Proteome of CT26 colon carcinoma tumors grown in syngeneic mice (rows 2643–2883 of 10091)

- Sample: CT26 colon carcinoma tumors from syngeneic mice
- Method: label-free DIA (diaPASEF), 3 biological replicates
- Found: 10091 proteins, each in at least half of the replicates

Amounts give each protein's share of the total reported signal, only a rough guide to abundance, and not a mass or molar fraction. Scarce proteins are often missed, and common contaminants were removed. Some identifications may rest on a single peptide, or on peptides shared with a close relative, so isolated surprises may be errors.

- Tgtp2/Tgtp1 – T-cell-specific guanine nucleotide triphosphate-binding protein 2 [Q3T9E4]  49 ppm
- Ppp6c – Serine/threonine-protein phosphatase 6 catalytic subunit [Q9CQR6]  49 ppm
- Zfpl1 – Zinc finger protein-like 1 [Q9DB43]  49 ppm
- Thbs1 – Thrombospondin-1 [P35441]  49 ppm
- Irf3 – Interferon regulatory factor 3 [P70671]  49 ppm
- Xpo7 – Exportin-7 [Q9EPK7]  49 ppm
- Mfsd5 – Molybdate-anion transporter [Q921Y4]  49 ppm
- Prnp – Major prion protein [P04925]  49 ppm
- Agpat2 – 1-acyl-sn-glycerol-3-phosphate acyltransferase beta [Q8K3K7]  49 ppm
- Ap1s1 – AP-1 complex subunit sigma-1A [P61967]  49 ppm
- Gatd1 – Glutamine amidotransferase-like class 1 domain-containing protein 1 [Q8BFQ8]  49 ppm
- Apobec3 – DNA dC->dU-editing enzyme APOBEC-3 [Q99J72]  49 ppm
- Rbm26 – RNA-binding protein 26 [Q6NZN0]  49 ppm
- Anapc4 – Anaphase-promoting complex subunit 4 [Q91W96]  49 ppm
- Cbx5 – Chromobox protein homolog 5 [Q61686]  49 ppm
- Sap18 – Histone deacetylase complex subunit SAP18 [O55128]  49 ppm
- Lims1 – LIM and senescent cell antigen-like-containing domain protein 1 [Q99JW4]  49 ppm
- Ddx56 – Probable ATP-dependent RNA helicase DDX56 [Q9D0R4]  48 ppm
- Mfge8 – Lactadherin [P21956]  48 ppm
- Cmtm7 – CKLF-like MARVEL transmembrane domain-containing protein 7 [Q9ESD6]  48 ppm
- Aspn – Asporin [Q99MQ4]  48 ppm
- Ahctf1 – Protein ELYS [Q8CJF7]  48 ppm
- Stat6 – Signal transducer and transcription activator 6 [P52633]  48 ppm
- Ubl5 – Ubiquitin-like protein 5 [Q9EPV8]  48 ppm
- Osbp – Oxysterol-binding protein 1 [Q3B7Z2]  48 ppm
- Ppm1a – Protein phosphatase 1A [P49443]  48 ppm
- Lrrfip1 – Leucine-rich repeat flightless-interacting protein 1 [Q3UZ39]  48 ppm
- Mccc2 – Methylcrotonoyl-CoA carboxylase beta chain, mitochondrial [Q3ULD5]  48 ppm
- Polr2i – DNA-directed RNA polymerase II subunit RPB9 [P60898]  48 ppm
- Phpt1 – 14 kDa phosphohistidine phosphatase [Q9DAK9]  48 ppm
- Ptk2 – Focal adhesion kinase 1 [P34152]  48 ppm
- Cd177 – CD177 antigen [Q8R2S8]  48 ppm
- Strn – Striatin [O55106]  48 ppm
- Fah – Fumarylacetoacetase [P35505]  48 ppm
- Prelp – Prolargin [Q9JK53]  48 ppm
- RtcA – RNA 3'-terminal phosphate cyclase [Q9D7H3]  48 ppm
- Pum1 – Pumilio homolog 1 [Q80U78]  48 ppm
- Atg3 – Ubiquitin-like-conjugating enzyme ATG3 [Q9CPX6]  48 ppm
- Fermt2 – Fermitin family homolog 2 [Q8CIB5]  48 ppm
- Ogt – UDP-N-acetylglucosamine--peptide N-acetylglucosaminyltransferase 110 kDa subunit [Q8CGY8]  48 ppm
- Mrps28 – Small ribosomal subunit protein bS1m [Q9CY16]  48 ppm
- Acy1 – Aminoacylase-1 [Q99JW2]  48 ppm
- Rbx1 – E3 ubiquitin-protein ligase RBX1 [P62878]  48 ppm
- Chmp3 – Charged multivesicular body protein 3 [Q9CQ10]  48 ppm
- Fzr1 – Fizzy-related protein homolog [Q9R1K5]  47 ppm
- Gbp6 – Guanylate-binding protein 6 [A0A0G2JDV3]  47 ppm
- Rhox5 – Homeobox protein Rhox5 [P52651]  47 ppm
- Cpsf4 – Cleavage and polyadenylation specificity factor subunit 4 [Q8BQZ5]  47 ppm
- Mrpl11 – Large ribosomal subunit protein uL11m [Q9CQF0]  47 ppm
- Gapvd1 – GTPase-activating protein and VPS9 domain-containing protein 1 [Q6PAR5]  47 ppm
- Gramd4 – GRAM domain-containing protein 4 [Q8CB44]  47 ppm
- Dock8 – Dedicator of cytokinesis protein 8 [Q8C147]  47 ppm
- Tmem106b – Transmembrane protein 106B [Q80X71]  47 ppm
- Ncald – Neurocalcin-delta [Q91X97]  47 ppm
- Sh2d3c – SH2 domain-containing protein 3C [Q9QZS8]  47 ppm
- Pcyt1b – Choline-phosphate cytidylyltransferase B [Q811Q9]  47 ppm
- Rcl1 – RNA 3'-terminal phosphate cyclase-like protein [Q9JJT0]  47 ppm
- Pon2 – Serum paraoxonase/arylesterase 2 [Q62086]  47 ppm
- Lamtor2 – Ragulator complex protein LAMTOR2 [Q9JHS3]  47 ppm
- Pdgfrb – Platelet-derived growth factor receptor beta [P05622]  47 ppm
- Tomm5 – Mitochondrial import receptor subunit TOM5 homolog [B1AXP6]  47 ppm
- Glmp – Glycosylated lysosomal membrane protein [Q9JHJ3]  47 ppm
- Stx8 – Syntaxin-8 [O88983]  47 ppm
- Ppig – Peptidyl-prolyl cis-trans isomerase G [A2AR02]  47 ppm
- Oxa1l – Mitochondrial inner membrane protein OXA1L [Q8BGA9]  47 ppm
- Asap2 – Arf-GAP with SH3 domain, ANK repeat and PH domain-containing protein 2 [Q7SIG6]  47 ppm
- Commd2 – COMM domain-containing protein 2 [Q8BXC6]  47 ppm
- Tbl1x – F-box-like/WD repeat-containing protein TBL1X [Q9QXE7]  47 ppm
- Pkn2 – Serine/threonine-protein kinase N2 [Q8BWW9]  47 ppm
- Gmpr2 – GMP reductase 2 [Q99L27]  47 ppm
- Lamtor5 – Ragulator complex protein LAMTOR5 [Q9D1L9]  46 ppm
- Hpf1 – Histone PARylation factor 1 [Q8CFE2]  46 ppm
- Ctnnbl1 – Beta-catenin-like protein 1 [Q9CWL8]  46 ppm
- Ufsp2 – Ufm1-specific protease 2 [Q99K23]  46 ppm
- Ormdl2 – ORM1-like protein 2 [Q9CQZ0]  46 ppm
- Tsr1 – Pre-rRNA-processing protein TSR1 homolog [Q5SWD9]  46 ppm
- Eps15 – Epidermal growth factor receptor substrate 15 [P42567]  46 ppm
- Eed – Polycomb protein EED [Q921E6]  46 ppm
- Fndc3a – Fibronectin type-III domain-containing protein 3A [Q8BX90]  46 ppm
- Npc1 – NPC intracellular cholesterol transporter 1 [O35604]  46 ppm
- Arfgap1 – ADP-ribosylation factor GTPase-activating protein 1 [Q9EPJ9]  46 ppm
- Man1b1 – Endoplasmic reticulum mannosyl-oligosaccharide 1,2-alpha-mannosidase [A2AJ15]  46 ppm
- Psmg2 – Proteasome assembly chaperone 2 [Q9EST4]  46 ppm
- Hs1bp3 – HCLS1-binding protein 3 [Q3TC93]  46 ppm
- Scamp2 – Secretory carrier-associated membrane protein 2 [Q9ERN0]  46 ppm
- Des – Desmin [P31001]  46 ppm
- Yipf3 – Protein YIPF3 [Q3UDR8]  46 ppm
- Pold1 – DNA polymerase delta catalytic subunit [P52431]  46 ppm
- Cd180 – CD180 antigen [Q62192]  46 ppm
- Sqle – Squalene monooxygenase [P52019]  46 ppm
- Hras – GTPase HRas [Q61411]  46 ppm
- Mrpl49 – Large ribosomal subunit protein mL49 [Q9CQ40]  46 ppm
- Lactb2 – Endoribonuclease LACTB2 [Q99KR3]  46 ppm
- Exosc7 – Exosome complex exonuclease RRP42 [Q9D0M0]  46 ppm
- Alg2 – Alpha-1,3/1,6-mannosyltransferase ALG2 [Q9DBE8]  46 ppm
- Exosc10 – Exosome complex component 10 [P56960]  46 ppm
- Mrps2 – Small ribosomal subunit protein uS2m [Q924T2]  46 ppm
- Vma22 – Vacuolar ATPase assembly protein VMA22 [Q8VE99]  46 ppm
- Pde9a – High affinity cGMP-specific 3',5'-cyclic phosphodiesterase 9A [O70628]  46 ppm
- Mrps31 – Small ribosomal subunit protein mS31 [Q61733]  46 ppm
- Csnk1d – Casein kinase I isoform delta [Q9DC28]  46 ppm
- Myef2 – Myelin expression factor 2 [Q8C854]  45 ppm
- Alg9 – Alpha-1,2-mannosyltransferase ALG9 [Q8VDI9]  45 ppm
- Naa25 – N-alpha-acetyltransferase 25, NatB auxiliary subunit [Q8BWZ3]  45 ppm
- Tmem245 – Transmembrane protein 245 [B1AZA5]  45 ppm
- Acbd5 – Acyl-CoA-binding domain-containing protein 5 [Q5XG73]  45 ppm
- Cd74 – H-2 class II histocompatibility antigen gamma chain [P04441]  45 ppm
- Alg12 – Dol-P-Man:Man(7)GlcNAc(2)-PP-Dol alpha-1,6-mannosyltransferase [Q8VDB2]  45 ppm
- Akt2 – RAC-beta serine/threonine-protein kinase [Q60823]  45 ppm
- Slc4a7 – Sodium bicarbonate cotransporter 3 [Q8BTY2]  45 ppm
- Crnkl1 – Crooked neck-like protein 1 [P63154]  45 ppm
- Baiap2 – BAR/IMD domain-containing adapter protein 2 [Q8BKX1]  45 ppm
- Nup188 – Nucleoporin NUP188 [Q6ZQH8]  45 ppm
- Gtf2f2 – General transcription factor IIF subunit 2 [Q8R0A0]  45 ppm
- Zcchc8 – Zinc finger CCHC domain-containing protein 8 [Q9CYA6]  45 ppm
- Ergic3 – Endoplasmic reticulum-Golgi intermediate compartment protein 3 [Q9CQE7]  45 ppm
- Aup1 – Lipid droplet-regulating VLDL assembly factor AUP1 [P70295]  45 ppm
- Mtor – Serine/threonine-protein kinase mTOR [Q9JLN9]  45 ppm
- Fam98a – Protein FAM98A [Q3TJZ6]  45 ppm
- Gnl3 – Guanine nucleotide-binding protein-like 3 [Q8CI11]  45 ppm
- Dock1 – Dedicator of cytokinesis protein 1 [Q8BUR4]  45 ppm
- Rela – Transcription factor p65 [Q04207]  45 ppm
- Strn3 – Striatin-3 [Q9ERG2]  45 ppm
- Mep1b – Meprin A subunit beta [Q61847]  45 ppm
- Me1 – NADP-dependent malic enzyme [P06801]  45 ppm
- Afg3l1 – Mitochondrial inner membrane m-AAA protease component AFG3L1 [Q920A7]  45 ppm
- Aatf – Protein AATF [Q9JKX4]  45 ppm
- Ifitm3 – Interferon-induced transmembrane protein 3 [Q9CQW9]  45 ppm
- Mta1 – Metastasis-associated protein MTA1 [Q8K4B0]  45 ppm
- Nfic – Nuclear factor 1 C-type [P70255]  45 ppm
- Sh3bp1 – SH3 domain-binding protein 1 [P55194]  45 ppm
- Hmgcl – Hydroxymethylglutaryl-CoA lyase, mitochondrial [P38060]  45 ppm
- H2-Aa – H-2 class II histocompatibility antigen, A-D alpha chain [P04228]  44 ppm
- Apbb1ip – Amyloid beta A4 precursor protein-binding family B member 1-interacting protein [Q8R5A3]  44 ppm
- Birc6 – Dual E2 ubiquitin-conjugating enzyme/E3 ubiquitin-protein ligase BIRC6 [O88738]  44 ppm
- Trip12 – E3 ubiquitin-protein ligase TRIP12 [G5E870]  44 ppm
- Dhx8 – ATP-dependent RNA helicase DHX8 [A2A4P0]  44 ppm
- Ring1 – E3 ubiquitin-protein ligase RING1 [O35730]  44 ppm
- Slc25a30 – Kidney mitochondrial carrier protein 1 [Q9CR58]  44 ppm
- Tln2 – Talin-2 [Q71LX4]  44 ppm
- Rbp1 – Retinol-binding protein 1 [Q00915]  44 ppm
- Ddah1 – N(G),N(G)-dimethylarginine dimethylaminohydrolase 1 [Q9CWS0]  44 ppm
- Mtnd4 – NADH-ubiquinone oxidoreductase chain 4 [P03911]  44 ppm
- Tes – Testin [P47226]  44 ppm
- Dnajc19 – Mitochondrial import inner membrane translocase subunit TIM14 [Q9CQV7]  44 ppm
- Fxyd5 – FXYD domain-containing ion transport regulator 5 [P97808]  44 ppm
- Mindy1 – Ubiquitin carboxyl-terminal hydrolase MINDY-1 [Q76LS9]  44 ppm
- Rab12 – Ras-related protein Rab-12 [P35283]  44 ppm
- Ncf2 – Neutrophil cytosol factor 2 [O70145]  44 ppm
- Axl – Tyrosine-protein kinase receptor UFO [Q00993]  44 ppm
- Smpd4 – Sphingomyelin phosphodiesterase 4 [Q6ZPR5]  44 ppm
- Smarce1 – SWI/SNF-related matrix-associated actin-dependent regulator of chromatin subfamily E member 1 [O54941]  44 ppm
- Ilkap – Integrin-linked kinase-associated serine/threonine phosphatase 2C [Q8R0F6]  44 ppm
- Nrbp1 – Nuclear receptor-binding protein [Q99J45]  44 ppm
- Smap2 – Stromal membrane-associated protein 2 [Q7TN29]  44 ppm
- Mrpl4 – Large ribosomal subunit protein uL4m [Q9DCU6]  44 ppm
- Mms19 – MMS19 nucleotide excision repair protein homolog [Q9D071]  44 ppm
- Wdhd1 – WD repeat and HMG-box DNA-binding protein 1 [P59328]  44 ppm
- Rbm42 – RNA-binding protein 42 [Q91V81]  44 ppm
- Shc1 – SHC-transforming protein 1 [P98083]  44 ppm
- Ctsa – Lysosomal protective protein [P16675]  44 ppm
- Nenf – Neudesin [Q9CQ45]  44 ppm
- Tubb4a – Tubulin beta-4A chain [Q9D6F9]  44 ppm
- Yars2 – Tyrosine--tRNA ligase, mitochondrial [Q8BYL4]  44 ppm
- Rbm34 – RNA-binding protein 34 [Q8C5L7]  44 ppm
- Tmem176b – Transmembrane protein 176B [Q9R1Q6]  44 ppm
- Tnc – Tenascin [Q80YX1]  44 ppm
- Larp4 – La-related protein 4 [Q8BWW4]  44 ppm
- Fmnl2 – Formin-like protein 2 [A2APV2]  44 ppm
- Lrrc8c – Volume-regulated anion channel subunit LRRC8C [Q8R502]  44 ppm
- Rpp30 – Ribonuclease P protein subunit p30 [O88796]  44 ppm
- Pip4k2c – Phosphatidylinositol 5-phosphate 4-kinase type-2 gamma [Q91XU3]  44 ppm
- Rasa3 – Ras GTPase-activating protein 3 [Q60790]  44 ppm
- Sorbs1 – Sorbin and SH3 domain-containing protein 1 [Q62417]  44 ppm
- Ints1 – Integrator complex subunit 1 [Q6P4S8]  43 ppm
- Tmem161b – Transmembrane protein 161B [Q8C2L6]  43 ppm
- Strip1 – Striatin-interacting protein 1 [Q8C079]  43 ppm
- Tsg101 – Tumor susceptibility gene 101 protein [Q61187]  43 ppm
- Hbb-y – Hemoglobin subunit epsilon-Y2 [P02104]  43 ppm
- Mrpl19 – Large ribosomal subunit protein bL19m [Q9D338]  43 ppm
- Ube2c – Ubiquitin-conjugating enzyme E2 C [Q9D1C1]  43 ppm
- Ppp1r12a – Protein phosphatase 1 regulatory subunit 12A [Q9DBR7]  43 ppm
- Opa3 – Optic atrophy 3 protein homolog [Q505D7]  43 ppm
- Imp3 – U3 small nucleolar ribonucleoprotein protein IMP3 [Q921Y2]  43 ppm
- Uhrf1 – E3 ubiquitin-protein ligase UHRF1 [Q8VDF2]  43 ppm
- Hspb8 – Heat shock protein beta-8 [Q9JK92]  43 ppm
- Myo9a – Unconventional myosin-IXa [Q8C170]  43 ppm
- Sumo1 – Small ubiquitin-related modifier 1 [P63166]  43 ppm
- Slc27a4 – Long-chain fatty acid transport protein 4 [Q91VE0]  43 ppm
- Sbf1 – Myotubularin-related protein 5 [Q6ZPE2]  43 ppm
- Kntc1 – Kinetochore-associated protein 1 [Q8C3Y4]  43 ppm
- L2hgdh – L-2-hydroxyglutarate dehydrogenase, mitochondrial [Q91YP0]  43 ppm
- Hectd1 – E3 ubiquitin-protein ligase HECTD1 [Q69ZR2]  43 ppm
- Mocs3 – Adenylyltransferase and sulfurtransferase MOCS3 [A2BDX3]  43 ppm
- Polr2j – DNA-directed RNA polymerase II subunit RPB11 [O08740]  43 ppm
- Bcap29 – B-cell receptor-associated protein 29 [Q61334]  43 ppm
- Cds2 – Phosphatidate cytidylyltransferase 2 [Q99L43]  43 ppm
- Mrps16 – Small ribosomal subunit protein bS16m [Q9CPX7]  43 ppm
- Gmppa – Mannose-1-phosphate guanylyltransferase regulatory subunit alpha [Q922H4]  43 ppm
- Exosc8 – Exosome complex component RRP43 [Q9D753]  43 ppm
- Bola2 – BolA-like protein 2 [Q8BGS2]  43 ppm
- Lama4 – Laminin subunit alpha-4 [P97927]  43 ppm
- Coro7 – Coronin-7 [Q9D2V7]  43 ppm
- Parp9 – Protein mono-ADP-ribosyltransferase PARP9 [Q8CAS9]  43 ppm
- Commd3 – COMM domain-containing protein 3 [Q63829]  43 ppm
- Glmn – Glomulin [Q8BZM1]  43 ppm
- Nemp1 – Nuclear envelope integral membrane protein 1 [Q6ZQE4]  43 ppm
- Pfn2 – Profilin-2 [Q9JJV2]  43 ppm
- Acox3 – Peroxisomal acyl-coenzyme A oxidase 3 [Q9EPL9]  43 ppm
- Gclc – Glutamate--cysteine ligase catalytic subunit [P97494]  43 ppm
- Cystm1 – Cysteine-rich and transmembrane domain-containing protein 1 [Q8K353]  43 ppm
- Cab39 – Calcium-binding protein 39 [Q06138]  43 ppm
- Cul4b – Cullin-4B [A2A432]  42 ppm
- Tor1a – Torsin-1A [Q9ER39]  42 ppm
- Ptgfrn – Prostaglandin F2 receptor negative regulator [Q9WV91]  42 ppm
- Mfn1 – Mitofusin-1 [Q811U4]  42 ppm
- Col4a2 – Collagen alpha-2(IV) chain [P08122]  42 ppm
- Dnah3 – Dynein axonemal heavy chain 3 [Q8BW94]  42 ppm
- Tbcd – Tubulin-specific chaperone D [Q8BYA0]  42 ppm
- Wdr18 – WD repeat-containing protein 18 [Q4VBE8]  42 ppm
- Appl1 – DCC-interacting protein 13-alpha [Q8K3H0]  42 ppm
- Abr – Active breakpoint cluster region-related protein [Q5SSL4]  42 ppm
- Fmr1 – Fragile X messenger ribonucleoprotein 1 [P35922]  42 ppm
- Mcub – Calcium uniporter regulatory subunit MCUb, mitochondrial [Q810S1]  42 ppm
- Os9 – Protein OS-9 [Q8K2C7]  42 ppm
- Ppp6r3 – Serine/threonine-protein phosphatase 6 regulatory subunit 3 [Q922D4]  42 ppm
- Derl2 – Derlin-2 [Q8BNI4]  42 ppm
- Dennd10 – DENN domain-containing protein 10 [Q9D8N2]  42 ppm
- Uba5 – Ubiquitin-like modifier-activating enzyme 5 [Q8VE47]  42 ppm
- Parva – Alpha-parvin [Q9EPC1]  42 ppm
- Man2b2 – Epididymis-specific alpha-mannosidase [O54782]  42 ppm
- Ilvbl – 2-hydroxyacyl-CoA lyase 2 [Q8BU33]  42 ppm
- Ppp1r21 – Protein phosphatase 1 regulatory subunit 21 [Q3TDD9]  42 ppm
- Bcl2l13 – Bcl-2-like protein 13 [P59017]  42 ppm
- Carm1 – Histone-arginine methyltransferase CARM1 [Q9WVG6]  42 ppm
- Ube2z – Ubiquitin-conjugating enzyme E2 Z [Q3UE37]  42 ppm
- Fahd1 – Oxaloacetate tautomerase FAHD1, mitochondrial [Q8R0F8]  42 ppm
- Apobr – Apolipoprotein B receptor [Q8VBT6]  42 ppm
- Trappc3 – Trafficking protein particle complex subunit 3 [O55013]  42 ppm
- Ubl3 – Ubiquitin-like protein 3 [Q9Z2M6]  42 ppm
- Lin7c – Protein lin-7 homolog C [O88952]  42 ppm